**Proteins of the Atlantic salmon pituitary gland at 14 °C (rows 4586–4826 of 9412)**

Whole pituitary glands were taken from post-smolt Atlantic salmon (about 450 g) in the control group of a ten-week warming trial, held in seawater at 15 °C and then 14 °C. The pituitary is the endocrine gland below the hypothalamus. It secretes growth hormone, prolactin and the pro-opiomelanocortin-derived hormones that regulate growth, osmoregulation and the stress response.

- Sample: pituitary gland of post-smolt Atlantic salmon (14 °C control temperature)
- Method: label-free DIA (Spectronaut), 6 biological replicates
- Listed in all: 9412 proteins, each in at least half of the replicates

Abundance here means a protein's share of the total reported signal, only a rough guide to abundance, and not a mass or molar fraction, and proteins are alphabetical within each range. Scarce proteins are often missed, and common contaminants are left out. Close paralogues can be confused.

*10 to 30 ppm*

| gene | protein name |
| --- | --- |
| ADX | Adrenodoxin, mitochondrial |
| atg4c | Cysteine protease |
| BIRC4 | Baculoviral IAP repeat-containing protein 4 |
| BROX | BRO1 domain-containing protein BROX |
| c8b | Complement component C8 beta chain |
| camlg | Calcium signal-modulating cyclophilin ligand |
| ccm2 | Cerebral cavernous malformations 2 protein isoform X1 |
| CCS | Superoxide dismutase copper chaperone |
| ccz1 | Vacuolar fusion protein CCZ1 homolog isoform X1 |
| ciapin1-B | Anamorsin-B |
| CTL2 | Choline transporter-like protein |
| DAL1B | Death-associated protein-like 1-B |
| ddhd2 | Phospholipase DDHD2 isoform X1 |
| dhcr7 | 7-dehydrocholesterol reductase isoform X1 |
| dis3l2 | DIS3-like exonuclease 2 |
| dmxl1 | DmX-like protein 1 isoform X1 |
| DSCR3 | Down syndrome critical region protein 3 |
| eny2-2 | Transcription and mRNA export factor ENY2-2 |
| eps15l1 | Epidermal growth factor receptor substrate 15-like 1 isoform X1 |
| eps8l2 | Epidermal growth factor receptor kinase substrate 8-like protein 2 |
| exoc2 | Exocyst complex component 2 |
| f8a1 | Factor 8-associated gene a |
| FAM3A | FAM3A |
| fen1 | Flap endonuclease 1 |
| fkbp7 | peptidylprolyl isomerase |
| gdap2 | Ganglioside-induced differentiation-associated protein 2 isoform X1 |
| GGPPS | Geranylgeranyl pyrophosphate synthetase |
| gnas | Guanine nucleotide-binding protein G(S) subunit alpha isoform X1 |
| gpn1 | GPN-loop GTPase |
| lamtor2 | Ragulator complex protein LAMTOR2 |
| LOC100136404 | Glutamate dehydrogenase |
| LOC100136539 | Glycerol-3-phosphate dehydrogenase |
| LOC100194674 | Oxidation resistance protein 1 |
| LOC100194676 | Set1/Ash2 histone methyltransferase complex subunit ASH2 isoform X1 |
| LOC100196171 | All-trans-retinol 13,14-reductase |
| LOC100196839 | Eukaryotic translation initiation factor 4E transporter isoform X1 |
| LOC100380711 | Heat shock 70 kDa protein 14 |
| LOC100380768 | Ras GTPase-activating-like protein IQGAP1 |
| LOC106560839 | Breast cancer anti-estrogen resistance protein 1-like isoform X1 |
| LOC106560901 | vesicle-fusing ATPase |
| LOC106560907 | YTH domain-containing family protein |
| LOC106561595 | Kinesin-like protein KIF21A isoform X1 |
| LOC106561774 | Disintegrin and metalloproteinase domain-containing protein 10-like |
| LOC106561939 | CUGBP Elav-like family member 1 isoform X1 |
| LOC106562620 | CREB-regulated transcription coactivator 3-like isoform X1 |
| LOC106563104 | EH domain-binding protein 1-like |
| LOC106563216 | Stomatin-like protein 2, mitochondrial |
| LOC106563613 | U3 small nucleolar RNA-associated protein 14 homolog A-like |
| LOC106563918 | Nuclear pore complex protein Nup155-like isoform X1 |
| LOC106564234 | Mitochondrial dicarboxylate carrier-like |
| LOC106564604 | Protein transport protein SEC23 |
| LOC106564681 | Myosin-10-like isoform X1 |
| LOC106564782 | EGF-containing fibulin-like extracellular matrix protein 1 isoform X1 |
| LOC106564794 | V-type proton ATPase subunit a |
| LOC106564805 | Oxysterol-binding protein |
| LOC106565263 | Casein kinase II subunit alpha isoform X1 |
| LOC106565365 | Unconventional myosin-VI |
| LOC106565674 | Interferon regulatory factor 6-like isoform X1 |
| LOC106565909 | Multifunctional fusion protein |
| LOC106565986 | CaM kinase-like vesicle-associated protein |
| LOC106566056 | Importin-9 |
| LOC106566081 | Uncharacterized protein LOC106566081 |
| LOC106566187 | Translation machinery-associated protein 7 |
| LOC106566198 | Podocalyxin-like protein 2 |
| LOC106566627 | Arf-GAP with SH3 domain, ANK repeat and PH domain-containing protein 2-like isoform X1 |
| LOC106566799 | propionate--CoA ligase |
| LOC106566908 | 6-phosphofructo-2-kinase/fructose-2, 6-bisphosphatase 2-like |
| LOC106567038 | Golgin subfamily A member 2-like isoform X1 |
| LOC106567284 | Synaptotagmin |
| LOC106567286 | Protein anoxia up-regulated-like |
| LOC106567294 | diphosphoinositol-polyphosphate diphosphatase |
| LOC106567410 | Calcium-transporting ATPase |
| LOC106567678 | PRKR-interacting protein 1 homolog |
| LOC106567975 | Active breakpoint cluster region-related protein-like isoform X1 |
| LOC106568348 | Guanine nucleotide-binding protein G(Q) subunit alpha-like |
| LOC106568636 | Mammalian ependymin-related protein 1-like |
| LOC106568667 | Laminin subunit gamma-3-like |
| LOC106569208 | Collagen alpha-1(XVIII) chain-like isoform X1 |
| LOC106571088 | Protein farnesyltransferase subunit beta |
| LOC106571617 | FGFR1 oncogene partner-like isoform X1 |
| LOC106571951 | SPRY domain-containing protein 4-like |
| LOC106572092 | Inositol 1,4,5-trisphosphate receptor |
| LOC106573246 | Laminin subunit beta-1-like |
| LOC106573350 | CD44 antigen |
| LOC106573576 | Phosphatidylinositol 4-phosphate 5-kinase type-1 gamma-like isoform X1 |
| LOC106573645 | Anoctamin |
| LOC106574304 | [tau protein] kinase |
| LOC106574403 | Neuronal membrane glycoprotein M6-b-like isoform X1 |
| LOC106574481 | Guanine nucleotide-binding protein subunit gamma |
| LOC106574515 | UDP-glucose:glycoprotein glucosyltransferase 1-like isoform X1 |
| LOC106574534 | Mitogen-activated protein kinase kinase kinase kinase 4-like isoform X1 |
| LOC106574554 | Retinol dehydrogenase 7-like |
| LOC106575446 | Cohesin subunit SA |
| LOC106575574 | Calcipressin-1-like isoform X1 |
| LOC106575904 | Charged multivesicular body protein 2b-like |
| LOC106576015 | Adenylyltransferase and sulfurtransferase MOCS3 |
| LOC106576158 | Sulfotransferase |
| LOC106576312 | Protein phosphatase 1 regulatory subunit 12A-like isoform X1 |
| LOC106576395 | Periodic tryptophan protein 1 homolog |
| LOC106577493 | VPS10 domain-containing receptor SorCS2-like isoform X1 |
| LOC106578208 | Zinc finger protein 574-like |
| LOC106579012 | Zinc transporter ZIP11-like isoform X1 |
| LOC106579144 | Signal transducer and activator of transcription |
| LOC106579408 | Integrin alpha-X-like |
| LOC106579644 | Serine/threonine-protein phosphatase 4 regulatory subunit 1-like isoform X1 |
| LOC106579880 | Dihydropyrimidinase-related protein 2-like |
| LOC106579890 | GTPase-activating protein and VPS9 domain-containing protein 1-like isoform X1 |
| LOC106580173 | RING-type E3 ubiquitin transferase |
| LOC106580461 | Golgin subfamily A member 3-like isoform X1 |
| LOC106580469 | Armadillo repeat protein deleted in velo-cardio-facial syndrome homolog isoform X1 |
| LOC106580907 | A-kinase anchor protein SPHKAP-like isoform X1 |
| LOC106581123 | SH3 domain-binding glutamic acid-rich protein-like isoform X1 |
| LOC106582625 | Charged multivesicular body protein 4b-like |
| LOC106582912 | Cadherin-4-like isoform X1 |
| LOC106583081 | Striatin-interacting protein 1 homolog isoform X1 |
| LOC106583527 | Uncharacterized protein LOC106583527 |
| LOC106584324 | Epidermal growth factor receptor substrate 15-like isoform X1 |
| LOC106584766 | Plakophilin-3-like |
| LOC106584782 | Mitochondrial glutamate carrier 1-like |
| LOC106584891 | Tight junction protein ZO-2-like isoform X1 |
| LOC106584997 | MORC family CW-type zinc finger protein 2A-like |
| LOC106585108 | Phosphatidate cytidylyltransferase |
| LOC106585139 | Rab-like protein 6 isoform X1 |
| LOC106585679 | Probable helicase with zinc finger domain isoform X1 |
| LOC106585736 | ceramidase |
| LOC106585808 | Metallo-beta-lactamase domain-containing protein 2-like |
| LOC106586497 | Myosin-9-like |
| LOC106586530 | E3 SUMO-protein ligase RanBP2-like isoform X1 |
| LOC106587117 | Prothrombin |
| LOC106587203 | AMP deaminase |
| LOC106587266 | Cytoplasmic tRNA 2-thiolation protein 2 |
| LOC106587904 | Uncharacterized protein DR_0269 |
| LOC106588347 | Protein AF1q |
| LOC106588587 | ADNP homeobox protein 2-like |
| LOC106588611 | Nuclear migration protein nudC |
| LOC106588976 | Alpha-catulin-like isoform X1 |
| LOC106589075 | Importin subunit alpha |
| LOC106590254 | Programmed cell death protein 6-like isoform X1 |
| LOC106590364 | Serine/threonine-protein kinase RIO3 |
| LOC106590978 | Sorting nexin-9-like |
| LOC106591053 | Microfibril-associated glycoprotein 4-like isoform X1 |
| LOC106591349 | Tensin-like isoform X1 |
| LOC106591760 | Protrudin |
| LOC106591935 | FK506-binding protein-like |
| LOC106592311 | Complement factor I-like |
| LOC106592341 | Guanine nucleotide-binding protein subunit gamma |
| LOC106594127 | DnaJ homolog subfamily C member 2-like |
| LOC106594676 | Pre-mRNA 3'-end-processing factor FIP1-like |
| LOC106595029 | NACHT, LRR and PYD domains-containing protein 1-like |
| LOC106595912 | RAD50-interacting protein 1-like |
| LOC106595984 | EMILIN-2-like |
| LOC106596021 | non-specific serine/threonine protein kinase |
| LOC106598838 | Vesicle-trafficking protein SEC22b-B-like |
| LOC106598992 | CREB-regulated transcription coactivator 1-like isoform X1 |
| LOC106599117 | Glycogen debranching enzyme |
| LOC106599272 | Microtubule-associated protein |
| LOC106600559 | Neurocan core protein-like |
| LOC106600918 | Pre-B-cell leukemia transcription factor 1-like isoform X1 |
| LOC106601319 | HMG box-containing protein 4-like |
| LOC106601793 | Protein Njmu-R1-like isoform X1 |
| LOC106602566 | Pleiotropic regulator 1-like |
| LOC106602595 | Bifunctional UDP-N-acetylglucosamine 2-epimerase/N-acetylmannosamine kinase-like isoform X1 |
| LOC106602627 | Spectrin beta chain |
| LOC106602848 | Vitronectin-like |
| LOC106603442 | Uncharacterized protein isoform X1 |
| LOC106603476 | Membrane-associated progesterone receptor component 1-like |
| LOC106603571 | Pigment epithelium-derived factor-like |
| LOC106603716 | Cullin-5-like isoform X1 |
| LOC106603798 | Vasodilator-stimulated phosphoprotein-like isoform X1 |
| LOC106603944 | Complement component 1 Q subcomponent-binding protein, mitochondrial |
| LOC106604534 | Phosphatidylinositide phosphatase SAC2-like isoform X1 |
| LOC106604539 | Prominin-1-A-like isoform X1 |
| LOC106604716 | EGF-containing fibulin-like extracellular matrix protein 2 isoform X1 |
| LOC106604770 | Tubulin--tyrosine ligase-like isoform X1 |
| LOC106604792 | Protocadherin alpha-C2-like |
| LOC106605689 | Apolipoprotein Eb-like |
| LOC106605875 | Epithelial splicing regulatory protein 1-like |
| LOC106606197 | Actin-related protein 2/3 complex subunit |
| LOC106606313 | Myosin-11-like |
| LOC106606431 | Metalloproteinase inhibitor 2-like |
| LOC106606559 | TOM1-like protein 2 |
| LOC106606775 | Rap1 GTPase-GDP dissociation stimulator 1-like |
| LOC106607051 | GTPase IMAP family member 7-like isoform X1 |
| LOC106607171 | Hsc70-interacting protein-like isoform X1 |
| LOC106607175 | Protein LSM12 homolog A |
| LOC106607944 | Clathrin coat assembly protein AP180-like isoform X1 |
| LOC106608118 | non-specific serine/threonine protein kinase |
| LOC106608355 | 28S ribosomal protein S5, mitochondrial-like |
| LOC106609395 | Membrane-associated guanylate kinase, WW and PDZ domain-containing protein 2-like isoform X1 |
| LOC106609762 | Plexin-A4-like |
| LOC106610810 | Polyadenylate-binding protein |
| LOC106611026 | Calcium permeable stress-gated cation channel 1-like isoform X1 |
| LOC106611414 | Acetylserotonin O-methyltransferase-like |
| LOC106611593 | TBC1 domain family member 9B-like isoform X1 |
| LOC106611664 | Polyribonucleotide 5'-hydroxyl-kinase Clp1 |
| LOC106611977 | Casein kinase I isoform alpha-like isoform X1 |
| LOC106612107 | Glypican-4-like isoform X1 |
| LOC106612559 | Sortilin-related receptor |
| LOC106612871 | Tripartite motif-containing protein 3-like isoform X1 |
| LOC106612881 | non-specific serine/threonine protein kinase |
| LOC106613004 | Microtubule-associated protein 6 homolog isoform X1 |
| LOC106613220 | PCTP-like protein |
| LOC106613655 | Coiled-coil domain-containing protein 124-like |
| mapre2 | Microtubule-associated protein RP/EB family member 2 isoform X1 |
| MECR | Trans-2-enoyl-CoA reductase, mitochondrial |
| mta1 | Metastasis-associated protein MTA1 |
| nek9 | Serine/threonine-protein kinase Nek9 |
| nol1 | RNA methyltransferase NOL1 isoform X1 |
| NR2CA | Nuclear receptor 2C2-associated protein |
| OM34 | Mitochondrial import receptor subunit TOM34 |
| parp4 | Poly [ADP-ribose] polymerase |
| pck2 | phosphoenolpyruvate carboxykinase (GTP) |
| pfdn2 | Prefoldin subunit 2 isoform X1 |
| plod1 | procollagen-lysine 5-dioxygenase |
| ppil4 | Peptidyl-prolyl cis-trans isomerase |
| pvrl1 | Nectin-1 |
| qtrtd1 | Queuine tRNA-ribosyltransferase accessory subunit 2 |
| RIFK | riboflavin kinase |
| RM11 | 60S ribosomal protein L12 |
| SIRT2 | NAD-dependent protein deacetylase |
| slc4a1ap | Kanadaptin |
| spata5 | vesicle-fusing ATPase |
| spats2 | Spermatogenesis-associated serine-rich protein 2 |
| sptlc1 | Serine palmitoyltransferase 1 isoform X1 |
| srek1 | Splicing regulatory glutamine/lysine-rich protein 1 isoform X1 |
| stam | Signal transducing adapter molecule 1 |
| STAT1 | Signal transducer and activator of transcription |
| TIG3 | Retinoic acid receptor responder protein 3 |
| TM14C | Transmembrane protein 14C |
| tmem256 | Transmembrane protein 256 |
| TPSNR | Tapasin-related protein |
| trabd | TraB domain-containing protein isoform X1 |
| ubxn8 | UBX domain-containing protein 8 isoform X1 |
| use1 | Vesicle transport protein USE1 |
| VASP | Vasodilator-stimulated phosphoprotein |
| VATF | V-type proton ATPase subunit F |
| WBP2 | WW domain-binding protein 2 |
| ZADH1 | Prostaglandin reductase 2 |
| ZC3HF | Zinc finger CCCH domain-containing protein 15 |
| ZMIZ2 | Zinc finger MIZ domain-containing protein 2 |
| znf839 | Zinc finger protein 839 isoform X1 |